Rattus norvegicus Phka2 (Phosphorylase b kinase regulatory subunit) [A0A8I5ZWF0]

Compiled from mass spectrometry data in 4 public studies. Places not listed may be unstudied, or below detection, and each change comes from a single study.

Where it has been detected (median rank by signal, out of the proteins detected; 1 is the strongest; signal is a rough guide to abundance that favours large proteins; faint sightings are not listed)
* INS-1E cells | #3800 of 10000 (1 study)
* liver | #3100 of 5600 (2 studies, 2600 to 3500)
* right atrium | #3500 of 5700 (1 study)
* left atrium | #3700 of 5600 (1 study)

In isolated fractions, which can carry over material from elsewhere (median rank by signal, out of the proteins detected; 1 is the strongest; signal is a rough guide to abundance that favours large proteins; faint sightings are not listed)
* INS-1E cells, cytoplasm | #2000 of 6800 (1 study)

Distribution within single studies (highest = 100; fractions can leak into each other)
* right atrium 100, left atrium 50, right ventricle 11, left ventricle 9
* fractions of INS-1E cells: cytoplasm 100, whole 43

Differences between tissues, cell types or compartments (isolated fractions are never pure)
* cytoplasm vs total lysate [Rattus norvegicus INS-1E cells]: 1.8x higher (n=3)
* right atrium vs right ventricle [heart tissue of rats]: 6.7x higher (n=3)